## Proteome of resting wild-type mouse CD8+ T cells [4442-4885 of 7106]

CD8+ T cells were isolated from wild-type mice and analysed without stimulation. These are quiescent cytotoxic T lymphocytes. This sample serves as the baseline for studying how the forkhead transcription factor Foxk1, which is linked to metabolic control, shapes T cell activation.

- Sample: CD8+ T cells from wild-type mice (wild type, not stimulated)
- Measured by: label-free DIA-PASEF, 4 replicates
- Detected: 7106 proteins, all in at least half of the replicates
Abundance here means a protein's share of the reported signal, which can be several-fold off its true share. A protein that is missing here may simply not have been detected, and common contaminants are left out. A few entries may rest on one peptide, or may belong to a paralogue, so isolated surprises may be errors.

rank	gene name	protein	share (ppm)	found in
4442	Rbl2	Retinoblastoma-like protein 2	23	4/4
4443	Mvb12a	Multivesicular body subunit 12A	23	4/4
4444	Ipo8	Importin-8	23	4/4
4445	Brap	BRCA1-associated protein	23	4/4
4446	Ifngr1	Interferon gamma receptor 1	23	4/4
4447	Gimap6	GTPase IMAP family member 6	23	4/4
4448	Smc2	Structural maintenance of chromosomes protein 2	23	4/4
4449	Saysd1	SAYSvFN domain-containing protein 1	23	4/4
4450	Fam98c	Family with sequence similarity 98, member C	23	4/4
4451	Odr4	Protein odr-4 homolog	23	4/4
4452	Gale	UDP-glucose 4-epimerase	23	4/4
4453	Krtcap2	Dolichyl-diphosphooligosaccharide--protein glycosyltransferase subunit KCP2	23	4/4
4454	Pigx	GPI alpha-1,4-mannosyltransferase I, stabilizing subunit	23	4/4
4455	Apobr	Apolipoprotein B receptor	23	4/4
4456	Myo1c	Unconventional myosin-Ic	23	4/4
4457	Tgfbr2	TGF-beta receptor type-2	23	4/4
4458	Rasal1	RasGAP-activating-like protein 1	23	4/4
4459	Whr1	Winged helix repair factor 1	22	4/4
4460	Vwa8	von Willebrand factor A domain-containing protein 8	22	4/4
4461	Aim2	Interferon-inducible protein AIM2	22	4/4
4462	Gtf2h4	General transcription factor IIH subunit 4	22	4/4
4463	Cib1	Calcium and integrin-binding protein 1	22	4/4
4464	Tmf1	TATA element modulatory factor	22	4/4
4465	Rdh13	Retinol dehydrogenase 13	22	4/4
4466	Pigb	GPI alpha-1,2-mannosyltransferase 3	22	4/4
4467	Zfand1	AN1-type zinc finger protein 1	22	4/4
4468	Rsl1	Regulator of sex limited protein 1	22	4/4
4469	Golga7	Golgin subfamily A member 7	22	4/4
4470	Smg8	Nonsense-mediated mRNA decay factor SMG8	22	4/4
4471	Ube3c	Ubiquitin-protein ligase E3C	22	4/4
4472	Cep20	Centrosomal protein 20	22	4/4
4473	Rabggtb	Geranylgeranyl transferase type-2 subunit beta	22	4/4
4474	Kmt2a	Histone-lysine N-methyltransferase 2A	22	4/4
4475	Cbx4	E3 SUMO-protein ligase CBX4	22	4/4
4476	Zbtb14	Zinc finger and BTB domain-containing protein 14	22	4/4
4477	Zmym4	Zinc finger MYM-type protein 4	22	4/4
4478	Zw10	Centromere/kinetochore protein zw10 homolog	22	4/4
4479	Cuta	Protein CutA	22	4/4
4480	Heca	Hdc homolog, cell cycle regulator	22	4/4
4481	Stambp	STAM-binding protein	22	4/4
4482	Mfn1	Mitofusin-1	22	4/4
4483	Dnajc17	DnaJ homolog subfamily C member 17	22	4/4
4484	Gnl3l	Guanine nucleotide-binding protein-like 3-like protein	22	4/4
4485	Parp2	Poly [ADP-ribose] polymerase 2	22	4/4
4486	Sigirr	Single Ig IL-1-related receptor	22	4/4
4487	Arrdc1	Arrestin domain-containing protein 1	22	4/4
4488	Klc4	Kinesin light chain 4	22	4/4
4489	Exoc3	Exocyst complex component 3	22	4/4
4490	R3hdm4	R3H domain-containing protein 4	22	4/4
4491	Itprid2	Protein ITPRID2	22	4/4
4492	Mrpl32	Large ribosomal subunit protein bL32m	22	4/4
4493	Armh3	Armadillo-like helical domain-containing protein 3	22	4/4
4494	Lrrc40	Leucine-rich repeat-containing protein 40	22	4/4
4495	Aars2	Alanine--tRNA ligase, mitochondrial	22	4/4
4496	Tmem177	Transmembrane protein 177	22	4/4
4497	Fxr2	FMR1 autosomal homolog 2	22	4/4
4498	Dym	Dymeclin	22	4/4
4499	Nmd3	60S ribosomal export protein NMD3	22	4/4
4500	Ndufaf5	Arginine-hydroxylase NDUFAF5, mitochondrial	22	4/4
4501	Sidt2	SID1 transmembrane family, member 2	22	4/4
4502	Mlycd	Malonyl-CoA decarboxylase, mitochondrial	22	4/4
4503	Cep170	Centrosomal protein of 170 kDa	22	4/4
4504	Atpaf2	ATP synthase mitochondrial F1 complex assembly factor 2	22	4/4
4505	Nsun6	tRNA (cytosine(72)-C(5))-methyltransferase NSUN6	22	4/4
4506	Ints14	Integrator complex subunit 14	22	4/4
4507	Tprg1l	Tumor protein p63-regulated gene 1-like protein	22	4/4
4508	8030462N17Rik	RIKEN cDNA 8030462N17 gene	22	4/4
4509	Mtf2	Metal-response element-binding transcription factor 2	22	4/4
4510	Ttc5	Tetratricopeptide repeat protein 5	22	4/4
4511	Rbm12b2	RNA-binding protein 12B-B	22	4/4
4512	Mrpl33	Large ribosomal subunit protein bL33m	22	4/4
4513	Cdk17	Cyclin-dependent kinase 17	22	4/4
4514	Nmt2	Glycylpeptide N-tetradecanoyltransferase 2	22	4/4
4515	Trappc9	Trafficking protein particle complex subunit 9	22	4/4
4516	Mrm3	rRNA methyltransferase 3, mitochondrial	22	4/4
4517	Cog8	Conserved oligomeric Golgi complex subunit 8	22	4/4
4518	Myoz1	Myozenin-1	22	4/4
4519	Rfx5	DNA-binding protein Rfx5	22	4/4
4520	Dnmt3a	DNA (cytosine-5)-methyltransferase 3A	22	4/4
4521	Dpp8	Dipeptidyl peptidase 8	22	4/4
4522	Slc33a1	Acetyl-coenzyme A transporter 1	22	4/4
4523	Inf2	Inverted formin, FH2 and WH2 domain containing	22	4/4
4524	Casp3	Caspase-3	22	4/4
4525	Supt20	SPT20 SAGA complex component	22	4/4
4526	Ddx50	ATP-dependent RNA helicase DDX50	22	4/4
4527	Med12	Mediator of RNA polymerase II transcription subunit 12	22	4/4
4528	Fmo5	Flavin-containing monooxygenase 5	22	4/4
4529	Mrpl34	Large ribosomal subunit protein bL34m	22	4/4
4530	Cep41	Centrosomal protein of 41 kDa	22	4/4
4531	Slc25a35	Solute carrier family 25 member 35	22	4/4
4532	Wls	Protein wntless homolog	22	4/4
4533	Foxred1	FAD-dependent oxidoreductase domain-containing protein 1	22	4/4
4534	Taf8	Transcription initiation factor TFIID subunit 8	22	4/4
4535	Bpgm	Bisphosphoglycerate mutase	22	4/4
4536	Ezh2	Histone-lysine N-methyltransferase EZH2	22	4/4
4537	Ankmy2	Ankyrin repeat and MYND domain-containing protein 2	22	4/4
4538	Bet1l	BET1-like protein	22	4/4
4539	Irgm2	Immunity-related GTPase family M protein 2	22	4/4
4540	Spty2d1	Protein SPT2 homolog	22	4/4
4541	Gtf2h1	General transcription factor IIH subunit 1	22	4/4
4542	Tomm40l	Mitochondrial import receptor subunit TOM40B	21	4/4
4543	Iap	IgE-binding protein	21	4/4
4544	Atp6v0a2	V-type proton ATPase 116 kDa subunit a 2	21	4/4
4545	Morf4l2	Mortality factor 4-like protein 2	21	4/4
4546	Yrdc	Threonylcarbamoyl-AMP synthase	21	4/4
4547	Zfp869	Zinc finger protein 869	21	4/4
4548	Fam241a	Uncharacterized protein FAM241A	21	4/4
4549	Pon2	Serum paraoxonase/arylesterase 2	21	4/4
4550	Eif4enif1	Eukaryotic translation initiation factor 4E transporter	21	4/4
4551	Pfkfb1	6-phosphofructo-2-kinase/fructose-2,6-bisphosphatase 1	21	3/4
4552	Tmem120a	Transmembrane protein 120A	21	4/4
4553	Armc1	Armadillo repeat-containing protein 1	21	4/4
4554	Pot1	Protection of telomeres protein 1	21	4/4
4555	Golgb1	Golgi autoantigen, golgin subfamily b, macrogolgin 1	21	4/4
4556	Il2rg	Cytokine receptor common subunit gamma	21	4/4
4557	Nkiras2	NF-kappa-B inhibitor-interacting Ras-like protein 2	21	4/4
4558	Sik3	Serine/threonine-protein kinase SIK3	21	4/4
4559	Dusp11	RNA/RNP complex-1-interacting phosphatase	21	4/4
4560	Sh2d3c	SH2 domain-containing protein 3C	21	4/4
4561	S100pbp	S100P-binding protein	21	4/4
4562	Chid1	Chitinase domain-containing protein 1	21	4/4
4563	Eef1akmt2	EEF1A lysine methyltransferase 2	21	4/4
4564	Pagr1a	PAXIP1-associated glutamate-rich protein 1A	21	4/4
4565	Mon2	Protein MON2 homolog	21	4/4
4566	Washc3	WASH complex subunit 3	21	4/4
4567	Trip11	Thyroid hormone receptor interactor 11	21	4/4
4568	Phykpl	5-phosphohydroxy-L-lysine phospho-lyase	21	4/4
4569	Scyl3	Protein-associating with the carboxyl-terminal domain of ezrin	21	4/4
4570	Cc2d1a	Coiled-coil and C2 domain-containing protein 1A	21	4/4
4571	Polr2m	DNA-directed RNA polymerase II subunit GRINL1A	21	4/4
4572	Cog3	Conserved oligomeric Golgi complex subunit 3	21	4/4
4573	Pcm1	Pericentriolar material 1 protein	21	4/4
4574	Gramd1b	Protein Aster-B	21	4/4
4575	Pars2	Probable proline--tRNA ligase, mitochondrial	21	4/4
4576	Timm22	Mitochondrial import inner membrane translocase subunit Tim22	21	4/4
4577	Mmab	Corrinoid adenosyltransferase MMAB	21	4/4
4578	Wrap73	WD repeat-containing protein WRAP73	21	4/4
4579	Dtd2	D-aminoacyl-tRNA deacylase 2	21	4/4
4580	Rab9a	Ras-related protein Rab-9A	21	4/4
4581	Tdp2	Tyrosyl-DNA phosphodiesterase 2	21	4/4
4582	Slc14a1	Urea transporter 1	21	3/4
4583	Atg2b	Autophagy-related protein 2 homolog B	21	4/4
4584	Aldh7a1	Alpha-aminoadipic semialdehyde dehydrogenase	21	4/4
4585	Nptn	Neuroplastin	21	4/4
4586	Kdelr2	ER lumen protein-retaining receptor 2	21	4/4
4587	Stx2	Syntaxin-2	21	4/4
4588	Mrpl4	Large ribosomal subunit protein uL4m	21	4/4
4589	Rbks	Ribokinase	21	4/4
4590	Rbm15b	Putative RNA-binding protein 15B	21	4/4
4591	Focad	Focadhesin	21	4/4
4592	Wdfy1	WD repeat and FYVE domain-containing protein 1	21	4/4
4593	Arfrp1	ADP-ribosylation factor-related protein 1	21	4/4
4594	Taf9b	Transcription initiation factor TFIID subunit 9B	21	4/4
4595	Tbc1d10a	TBC1 domain family member 10A	21	4/4
4596	Rras	Ras-related protein R-Ras	21	4/4
4597	Spice1	Spindle and centriole-associated protein 1	21	4/4
4598	Haus4	HAUS augmin-like complex subunit 4	21	4/4
4599	Gtf2a1	Transcription initiation factor IIA subunit 1	21	4/4
4600	Ecd	Protein ecdysoneless homolog	21	4/4
4601	Mcee	Methylmalonyl-CoA epimerase, mitochondrial	21	4/4
4602	Mrfap1	MORF4 family-associated protein 1	21	4/4
4603	Ppp4r1	Serine/threonine-protein phosphatase 4 regulatory subunit 1	21	4/4
4604	Znf131	Zinc finger protein 131	21	4/4
4605	Nme7	Nucleoside diphosphate kinase homolog 7	21	4/4
4606	Pced1b	PC-esterase domain-containing protein 1B	21	4/4
4607	Tor3a	Torsin-3A	21	4/4
4608	Wipi2	WD repeat domain phosphoinositide-interacting protein 2	21	4/4
4609	Rab22a	Ras-related protein Rab-22A	21	4/4
4610	Tax1bp3	Tax1-binding protein 3	21	4/4
4611	Slc30a5	Proton-coupled zinc antiporter SLC30A5	21	4/4
4612	Ascc1	Activating signal cointegrator 1 complex subunit 1	21	4/4
4613	Gba1	Lysosomal acid glucosylceramidase	21	4/4
4614	Ttc27	Tetratricopeptide repeat protein 27	21	4/4
4615	Clcn7	H(+)/Cl(-) exchange transporter 7	21	4/4
4616	Cd68	Macrosialin	21	4/4
4617	Dph6	Diphthine--ammonia ligase	21	4/4
4618	Gba2	Non-lysosomal glucosylceramidase	21	4/4
4619	Oxr1	Oxidation resistance protein 1	21	4/4
4620	Brat1	Integrator complex assembly factor BRAT1	21	4/4
4621	Trappc10	Trafficking protein particle complex subunit 10	21	4/4
4622	Cir1	Corepressor interacting with RBPJ 1	21	4/4
4623	Shfl	Shiftless antiviral inhibitor of ribosomal frameshifting protein homolog	21	4/4
4624	Mrpl14	Large ribosomal subunit protein uL14m	21	4/4
4625	Naa12	N-terminal amino-acid N(alpha)-acetyltransferase NatA	21	4/4
4626	Mast3	non-specific serine/threonine protein kinase	21	4/4
4627	Odf2	Outer dense fiber protein 2	21	4/4
4628	Kmt2b	Histone-lysine N-methyltransferase 2B	21	4/4
4629	Uvssa	UV-stimulated scaffold protein A	21	4/4
4630	Rpusd4	Pseudouridylate synthase RPUSD4, mitochondrial	21	4/4
4631	Cnot6l	CCR4-NOT transcription complex subunit 6-like	21	4/4
4632	Atp6v1f	V-type proton ATPase subunit F	21	4/4
4633	Tada1	Transcriptional adapter 1	20	4/4
4634	Itpk1	Inositol-tetrakisphosphate 1-kinase	20	4/4
4635	Hspa1b/Hspa1a	Heat shock 70 kDa protein 1B	20	4/4
4636	Dnajc24	DnaJ homolog subfamily C member 24	20	4/4
4637	Ltv1	Protein LTV1 homolog	20	4/4
4638	Ankrd11	Ankyrin repeat domain-containing protein 11	20	4/4
4639	Prkaca	cAMP-dependent protein kinase catalytic subunit alpha	20	4/4
4640	Cdc123	Translation initiation factor eIF2 assembly protein	20	4/4
4641	Cdk12	Cyclin-dependent kinase 12	20	4/4
4642	Tnk2	Activated CDC42 kinase 1	20	4/4
4643	Cog7	Conserved oligomeric Golgi complex subunit 7	20	4/4
4644	Synrg	Synergin gamma	20	4/4
4645	Tsen54	tRNA-splicing endonuclease subunit Sen54	20	4/4
4646	Slc39a11	Zinc transporter ZIP11	20	4/4
4647	Riok3	Serine/threonine-protein kinase RIO3	20	4/4
4648	Foxj2	Forkhead box protein J2	20	4/4
4649	Casp1	Caspase-1	20	4/4
4650	Elp5	Elongator complex protein 5	20	4/4
4651	Trim11	E3 ubiquitin-protein ligase TRIM11	20	4/4
4652	Jun	Transcription factor Jun	20	4/4
4653	Usp16	Ubiquitin carboxyl-terminal hydrolase 16	20	4/4
4654	Rrm2	Ribonucleoside-diphosphate reductase subunit M2	20	3/4
4655	Acadsb	Short/branched chain specific acyl-CoA dehydrogenase, mitochondrial	20	4/4
4656	H2-DMa	Class II histocompatibility antigen, M alpha chain	20	4/4
4657	Nin	Ninein	20	4/4
4658	Tyw1	S-adenosyl-L-methionine-dependent tRNA 4-demethylwyosine synthase TYW1	20	4/4
4659	Sppl2a	Signal peptide peptidase-like 2A	20	4/4
4660	Arsa	Arylsulfatase A	20	4/4
4661	Nopchap1	NOP protein chaperone 1	20	4/4
4662	Zfp346	Zinc finger protein 346	20	4/4
4663	Ino80b	INO80 complex subunit B	20	4/4
4664	Gemin2	Gem-associated protein 2	20	4/4
4665	Cd37	Leukocyte antigen CD37	20	4/4
4666	Rcbtb1	Regulator of chromosome condensation (RCC1) and BTB (POZ) domain containing protein 1	20	4/4
4667	Dhx40	Probable ATP-dependent RNA helicase DHX40	20	4/4
4668	Cyp20a1	Cytochrome P450 20A1	20	4/4
4669	Usb1	U6 snRNA phosphodiesterase 1	20	4/4
4670	Snupn	Snurportin-1	20	4/4
4671	Dync1li2	Cytoplasmic dynein 1 light intermediate chain 2	20	4/4
4672	Nr2c2ap	Nuclear receptor 2C2-associated protein	20	4/4
4673	Flywch1	FLYWCH-type zinc finger-containing protein 1	20	4/4
4674	Mpp7	MAGUK p55 subfamily member 7	20	4/4
4675	Slc35a3	UDP-N-acetylglucosamine transporter	20	4/4
4676	Arid2	AT-rich interactive domain-containing protein 2	20	4/4
4677	Polr3b	DNA-directed RNA polymerase III subunit RPC2	20	4/4
4678	Pxk	PX domain-containing protein kinase-like protein	20	4/4
4679	Filip1l	Filamin A interacting protein 1-like	20	4/4
4680	Kif1b	Kinesin-like protein KIF1B	20	4/4
4681	Clpx	ATP-dependent clpX-like chaperone, mitochondrial	20	4/4
4682	Coa6	Cytochrome c oxidase assembly factor 6 homolog	20	4/4
4683	Scml4	Sex comb on midleg-like protein 4	20	4/4
4684	Mrtfb	Megakaryoblastic leukemia 2 isoform 3	20	4/4
4685	H2-Q8	H-2 class I histocompatibility antigen, Q8 alpha chain	20	4/4
4686	Stard5	StAR-related lipid transfer protein 5	20	4/4
4687	Ccl21a/Ccl21b/Ccl21c	C-C motif chemokine 21a	20	4/4
4688	Smpd2	Sphingomyelin phosphodiesterase 2	20	4/4
4689	Slc37a4	Solute carrier family 37 (glucose-6-phosphate transporter), member 4	20	4/4
4690	Afg3l1	Mitochondrial inner membrane m-AAA protease component AFG3L1	20	4/4
4691	Pik3ip1	Phosphoinositide-3-kinase-interacting protein 1	20	4/4
4692	Psmg4	Proteasome assembly chaperone 4	20	4/4
4693	Mbnl2	Muscleblind-like protein 2	20	4/4
4694	Rapgef1	Rap guanine nucleotide exchange factor (GEF) 1	20	4/4
4695	Rab24	Ras-related protein Rab-24	20	4/4
4696	Tango2	Transport and Golgi organization 2 homolog	20	4/4
4697	Zfp930	Zinc finger protein 930	20	4/4
4698	Nqo2	Ribosyldihydronicotinamide dehydrogenase [quinone]	20	4/4
4699	Zfand2b	AN1-type zinc finger protein 2B	20	4/4
4700	Atf7	Cyclic AMP-dependent transcription factor ATF-7	20	4/4
4701	Mrps24	Small ribosomal subunit protein uS3m	20	4/4
4702	Vps51	Vacuolar protein sorting-associated protein 51 homolog	20	4/4
4703	Txk	Tyrosine-protein kinase TXK	20	4/4
4704	Tcirg1	V-type proton ATPase subunit a	20	4/4
4705	Pih1d1	PIH1 domain-containing protein 1	20	4/4
4706	Mllt1	Btk-PH-domain binding protein	20	4/4
4707	Mgat1	Alpha-1,3-mannosyl-glycoprotein 2-beta-N-acetylglucosaminyltransferase	20	4/4
4708	Ccdc50	Coiled-coil domain-containing protein 50	20	4/4
4709	Znf639	Zinc finger protein 639	19	4/4
4710	Znrf2	E3 ubiquitin-protein ligase ZNRF2	19	4/4
4711	Eral1	GTPase Era, mitochondrial	19	4/4
4712	Osbpl5	Oxysterol-binding protein-related protein 5	19	4/4
4713	Wdr83	WD repeat domain-containing protein 83	19	4/4
4714	Ubash3b	Ubiquitin-associated and SH3 domain-containing protein B	19	4/4
4715	Mllt3	Protein AF-9	19	4/4
4716	Pcgf6	Polycomb group RING finger protein 6	19	4/4
4717	Mettl2	tRNA N(3)-cytidine methyltransferase METTL2	19	4/4
4718	Ufsp2	Ufm1-specific protease 2	19	4/4
4719	Pias1	E3 SUMO-protein ligase PIAS1	19	4/4
4720	Mcu	Calcium uniporter protein, mitochondrial	19	4/4
4721	Emc6	ER membrane protein complex subunit 6	19	4/4
4722	Sirt6	NAD-dependent protein deacylase sirtuin-6	19	4/4
4723	Nedd4	E3 ubiquitin-protein ligase NEDD4	19	4/4
4724	Plbd2	Putative phospholipase B-like 2	19	4/4
4725	Cald1	Caldesmon 1	19	3/4
4726	Pck2	Phosphoenolpyruvate carboxykinase [GTP], mitochondrial	19	4/4
4727	Trmu	Mitochondrial tRNA-specific 2-thiouridylase 1	19	4/4
4728	Prmt7	Protein arginine N-methyltransferase 7	19	4/4
4729	Ppp2r2d	Serine/threonine-protein phosphatase 2A 55 kDa regulatory subunit B delta isoform	19	4/4
4730	Glmp	Glycosylated lysosomal membrane protein	19	4/4
4731	Rgs19	GAIP/RGS19 short isoform	19	4/4
4732	Tcf25	Ribosome quality control complex subunit TCF25	19	4/4
4733	Ing1	Inhibitor of growth protein 1	19	4/4
4734	Maf1	Repressor of RNA polymerase III transcription MAF1 homolog	19	4/4
4735	Zfp106	Zinc finger protein 106	19	4/4
4736	Tsen2	tRNA-splicing endonuclease subunit Sen2	19	4/4
4737	Samd9l	Sterile alpha motif domain-containing protein 9-like	19	4/4
4738	Rusf1	RUS family member 1	19	4/4
4739	Usp36	Ubiquitin carboxyl-terminal hydrolase 36	19	4/4
4740	Dhodh	Dihydroorotate dehydrogenase (quinone), mitochondrial	19	4/4
4741	Med4	Mediator of RNA polymerase II transcription subunit 4	19	4/4
4742	Prr12	Proline-rich protein 12	19	4/4
4743	Taf1	Transcription initiation factor TFIID subunit 1	19	4/4
4744	Tbc1d22b	TBC1 domain family, member 22B	19	4/4
4745	Lin7c	Protein lin-7 homolog C	19	4/4
4746	Cers5	Ceramide synthase 5	19	4/4
4747	Limk1	LIM domain kinase 1	19	4/4
4748	Slc1a5	Amino acid transporter	19	4/4
4749	Epm2aip1	EPM2A-interacting protein 1	19	4/4
4750	Lias	Lipoyl synthase, mitochondrial	19	4/4
4751	Frrs1	Ferric-chelate reductase 1	19	4/4
4752	Nras	GTPase NRas	19	4/4
4753	Chp1	Calcineurin B homologous protein 1	19	4/4
4754	Ccdc71l	Coiled-coil domain containing 71 like	19	4/4
4755	Sts	Steryl-sulfatase	19	4/4
4756	Pold4	DNA polymerase delta subunit 4	19	4/4
4757	Zfp292	Zinc finger protein 292	19	4/4
4758	Jup	Junction plakoglobin	19	4/4
4759	Aasdhppt	L-aminoadipate-semialdehyde dehydrogenase-phosphopantetheinyl transferase	19	4/4
4760	Slc38a1	Sodium-coupled neutral amino acid symporter 1	19	4/4
4761	Cyb5r4	Cytochrome b5 reductase 4	19	4/4
4762	Fbxo6	F-box only protein 6	19	4/4
4763	Timm9	Mitochondrial import inner membrane translocase subunit Tim9	19	4/4
4764	Cdkn2c	Cyclin-dependent kinase 4 inhibitor C	19	4/4
4765	Tubb1	Tubulin beta-1 chain	19	4/4
4766	Atf2	Cyclic AMP-dependent transcription factor ATF-2	19	4/4
4767	Atp2c1	Calcium-transporting ATPase	19	4/4
4768	Secisbp2	Selenocysteine insertion sequence-binding protein 2	19	4/4
4769	Elp6	Elongator complex protein 6	19	4/4
4770	Haus6	HAUS augmin-like complex, subunit 6	19	4/4
4771	Kansl1	KAT8 regulatory NSL complex subunit 1	19	4/4
4772	Ivns1abp	Influenza virus NS1A-binding protein homolog	19	4/4
4773	Thtpa	Thiamine-triphosphatase	19	4/4
4774	Rabgef1	Rab5 GDP/GTP exchange factor	19	4/4
4775	Pdp2	[Pyruvate dehydrogenase [acetyl-transferring]]-phosphatase 2, mitochondrial	19	4/4
4776	Mrpl42	Large ribosomal subunit protein mL42	19	4/4
4777	Uhrf1	E3 ubiquitin-protein ligase UHRF1	19	4/4
4778	Hdac10	Polyamine deacetylase HDAC10	19	4/4
4779	Nrde2	Nuclear exosome regulator NRDE2	19	4/4
4780	Uri1	Unconventional prefoldin RPB5 interactor	19	4/4
4781	Med28	Mediator of RNA polymerase II transcription subunit 28	19	4/4
4782	Pgm2l1	Glucose 1,6-bisphosphate synthase	19	4/4
4783	Setd2	Histone-lysine N-methyltransferase SETD2	19	4/4
4784	Polr3f	DNA-directed RNA polymerase III subunit RPC6	19	4/4
4785	Cd28	T-cell-specific surface glycoprotein CD28	19	4/4
4786	Mpg	DNA-3-methyladenine glycosylase	19	4/4
4787	Nedd9	Enhancer of filamentation 1	19	4/4
4788	Mrm1	rRNA methyltransferase 1, mitochondrial	19	4/4
4789	Trim14	Tripartite motif-containing protein 14	19	4/4
4790	Paxip1	PAX-interacting protein 1	19	4/4
4791	Degs1	Sphingolipid delta(4)-desaturase DES1	19	4/4
4792	Syvn1	E3 ubiquitin-protein ligase synoviolin	19	4/4
4793	Plekhf1	Pleckstrin homology domain-containing family F member 1	19	4/4
4794	Nsmaf	Protein FAN	19	4/4
4795	Mki67	Proliferation marker protein Ki-67	19	4/4
4796	Med6	Mediator of RNA polymerase II transcription subunit 6	19	4/4
4797	Acad8	Isobutyryl-CoA dehydrogenase, mitochondrial	18	4/4
4798	Adat3	Probable inactive tRNA-specific adenosine deaminase-like protein 3	18	4/4
4799	Usf1	Upstream stimulatory factor 1	18	4/4
4800	Adcy7	Adenylate cyclase type 7	18	4/4
4801	Rcc1l	RCC1-like G exchanging factor-like protein	18	4/4
4802	Rab37	Ras-related protein Rab-37	18	4/4
4803	Gga2	ADP-ribosylation factor-binding protein GGA2	18	4/4
4804	Alg9	Alpha-1,2-mannosyltransferase ALG9	18	4/4
4805	Foxp4	Forkhead box protein P4	18	4/4
4806	Phf10	PHD finger protein 10	18	4/4
4807	Tmem260	Protein O-mannosyl-transferase TMEM260	18	4/4
4808	Tbxa2r	Thromboxane A2 receptor	18	4/4
4809	Ahsa2	Activator of 90 kDa heat shock protein ATPase homolog 2	18	4/4
4810	Nktr	NK-tumor recognition protein	18	4/4
4811	Kyat3	Kynurenine--oxoglutarate transaminase 3	18	4/4
4812	Mgst3	Glutathione S-transferase 3, mitochondrial	18	4/4
4813	Ten1	CST complex subunit TEN1	18	4/4
4814	Rpe	Ribulose-phosphate 3-epimerase	18	4/4
4815	Ms4a6b	Membrane-spanning 4-domains subfamily A member 6B	18	4/4
4816	Mdm1	Nuclear protein MDM1	18	4/4
4817	Znf655	Zinc finger protein 655	18	4/4
4818	Lpcat1	Lysophosphatidylcholine acyltransferase 1	18	4/4
4819	Zdhhc20	Palmitoyltransferase ZDHHC20	18	4/4
4820	Rmdn3	Regulator of microtubule dynamics protein 3	18	4/4
4821	Bltp3b	Bridge-like lipid transfer protein family member 3B	18	4/4
4822	Kif3b	Kinesin-like protein KIF3B	18	4/4
4823	Dph1	2-(3-amino-3-carboxypropyl)histidine synthase subunit 1	18	4/4
4824	Ccdc134	Coiled-coil domain-containing protein 134	18	4/4
4825	Lsm11	U7 snRNA-associated Sm-like protein LSm11	18	4/4
4826	Vps52	Vacuolar protein sorting-associated protein 52 homolog	18	4/4
4827	Mcur1	Mitochondrial calcium uniporter regulator 1	18	4/4
4828	Cux1	Protein CASP	18	4/4
4829	Dhx34	DEAH (Asp-Glu-Ala-His) box polypeptide 34	18	4/4
4830	Tpst2	Protein-tyrosine sulfotransferase 2	18	4/4
4831	Gipc1	PDZ domain-containing protein GIPC1	18	4/4
4832	Haus1	HAUS augmin-like complex subunit 1	18	4/4
4833	Parl	Presenilin-associated rhomboid-like protein, mitochondrial	18	4/4
4834	Fbxo7	F-box only protein 7	18	4/4
4835	Akap9	A kinase (PRKA) anchor protein (yotiao) 9	18	4/4
4836	Vps39	Vam6/Vps39-like protein	18	4/4
4837	Vrk2	Serine/threonine-protein kinase VRK2	18	4/4
4838	Tsc1	Hamartin	18	4/4
4839	Cntrob	Centrobin	18	4/4
4840	Cep192	Centrosomal protein 192	18	4/4
4841	Reep4	Receptor expression-enhancing protein 4	18	4/4
4842	Tgm2	Protein-glutamine gamma-glutamyltransferase 2	18	4/4
4843	Fam210a	Protein FAM210A	18	4/4
4844	Patl1	Protein PAT1 homolog 1	18	4/4
4845	Nufip1	FMR1-interacting protein NUFIP1	18	4/4
4846	Trmt10a	tRNA methyltransferase 10 homolog A	18	4/4
4847	Tmem168	Transmembrane protein 168	18	4/4
4848	Neil1	Endonuclease 8-like 1	18	4/4
4849	Trappc2l	Trafficking protein particle complex subunit 2-like protein	18	4/4
4850	Rhot2	Mitochondrial Rho GTPase 2	18	4/4
4851	Nfkbib	NF-kappa-B inhibitor beta	18	4/4
4852	Praf2	PRA1 family protein 2	18	4/4
4853	Arl14ep	ARL14 effector protein	18	4/4
4854	Trim24	Transcription intermediary factor 1-alpha	18	4/4
4855	Eef1akmt1	EEF1A lysine methyltransferase 1	18	4/4
4856	Fam76a	Protein FAM76A	18	4/4
4857	Fyttd1	UAP56-interacting factor	18	4/4
4858	Btg1	Protein BTG1	18	4/4
4859	Cog1	Conserved oligomeric Golgi complex subunit 1	18	4/4
4860	Dapp1	Dual adapter for phosphotyrosine and 3-phosphotyrosine and 3-phosphoinositide	18	4/4
4861	Smurf1	E3 ubiquitin-protein ligase SMURF1	18	3/4
4862	Mon1a	Vacuolar fusion protein MON1 homolog A	18	4/4
4863	Ndufaf7	Protein arginine methyltransferase NDUFAF7, mitochondrial	18	4/4
4864	Coq8b	Atypical kinase COQ8B, mitochondrial	18	4/4
4865	Klc2	Kinesin light chain	18	4/4
4866	Rad18	E3 ubiquitin-protein ligase RAD18	18	4/4
4867	Haus3	HAUS augmin-like complex subunit 3	18	4/4
4868	Abcg3	ATP-binding cassette sub-family G member 3	18	4/4
4869	Itga4	Integrin alpha-4	18	4/4
4870	Osbpl11	Oxysterol-binding protein-related protein 11	18	4/4
4871	Ccnc	Cyclin-C	18	4/4
4872	Dpy30	Protein dpy-30 homolog	18	4/4
4873	Hmgcs1	Hydroxymethylglutaryl-CoA synthase, cytoplasmic	18	3/4
4874	Ralgapb	Ral GTPase activating protein, beta subunit (non-catalytic)	18	4/4
4875	LRWD1	Leucine-rich repeat and WD repeat-containing protein 1	18	4/4
4876	Polr1h	DNA-directed RNA polymerase I subunit RPA12	18	4/4
4877	Top2a	DNA topoisomerase 2-alpha	18	4/4
4878	Nbn	Nibrin	18	4/4
4879	Btla	B- and T-lymphocyte attenuator	18	4/4
4880	Nbas	Neuroblastoma amplified sequence	18	4/4
4881	Dcaf11	DDB1- and CUL4-associated factor 11	18	4/4
4882	Efr3a	Protein EFR3 homolog A	18	4/4
4883	Wdr81	WD repeat-containing protein 81	18	4/4
4884	Lclat1	Lysocardiolipin acyltransferase 1	17	4/4
4885	Tigar	Fructose-2,6-bisphosphatase TIGAR	17	4/4